PRA1 family protein (Os05g0474400), Oryza sativa

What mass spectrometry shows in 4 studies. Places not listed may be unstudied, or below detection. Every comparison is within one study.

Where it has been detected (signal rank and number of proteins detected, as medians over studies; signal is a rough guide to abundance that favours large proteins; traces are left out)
- shoot (Oryza sativa with Rhizoctonia solani): no. 2200 of 4300 (1 study)
- shoot: no. 2400 of 4300 (1 study)
- seed: no. 3100 of 6000 (1 study)
- leaf: no. 3800 of 7500 (3 studies, 3300 to 5100)

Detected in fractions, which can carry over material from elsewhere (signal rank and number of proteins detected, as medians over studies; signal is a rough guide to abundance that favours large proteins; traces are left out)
- shoot, extracellular vesicles: no. 1100 of 3900 (1 study)